Title: Chlamydomonas reinhardtii Lhcb4, Chlorophyll a-b binding protein CP29

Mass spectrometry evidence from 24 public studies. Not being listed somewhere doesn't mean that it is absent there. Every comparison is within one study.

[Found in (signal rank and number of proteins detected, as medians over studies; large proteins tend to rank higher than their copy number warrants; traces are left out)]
  cultured cells | #24 of 2300 (19 studies, middle half 13 to 41)

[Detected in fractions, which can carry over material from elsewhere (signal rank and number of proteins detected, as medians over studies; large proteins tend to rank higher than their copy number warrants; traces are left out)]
  cultured cells, thylakoid membranes | #6 of 1300 (1 study)
  cultured cells, thylakoids | #10 of 2200 (1 study)
  chloroplasts, thylakoid membranes | #7 of 380 (1 study)
  cultured cells, membranes | #27 of 1800 (1 study)
  thylakoids, BN-PAGE gel region | #37 of 820 (1 study)
  cultured cells, lipid droplets | #60 of 390 (1 study)

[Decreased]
  high light for 24 h vs normal light, in Chlamydomonas reinhardtii cells grown photoautotrophically in TP medium (strains CC-124, CC-125 and CC-4375 IFT46::YFP): 1.5× (n=12)

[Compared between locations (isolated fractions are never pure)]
  low-density membrane vs thylakoid membrane, in chloroplast membrane fractions from Chlamydomonas reinhardtii cells: 37× lower (n=2)

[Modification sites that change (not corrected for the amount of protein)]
  S103 phosphorylation (Q93WD2): PetD ΔN vs wild type, in Chlamydomonas reinhardtii cells: 1.6× lower (n=4)
  T11 phosphorylation (Q93WD2): high light for 24 h vs normal light, in Chlamydomonas reinhardtii cells grown photoautotrophically in TP medium (strains CC-124, CC-125 and CC-4375 IFT46::YFP): 2× lower (n=12)
  T7 phosphorylation (Q93WD2): high light for 24 h vs normal light, in Chlamydomonas reinhardtii cells grown photoautotrophically in TP medium (strains CC-124, CC-125 and CC-4375 IFT46::YFP): 3× lower (n=12)
  T7 phosphorylation (Q93WD2): stt7 knockout vs wild type, in Chlamydomonas reinhardtii cells: 9× lower (n=4)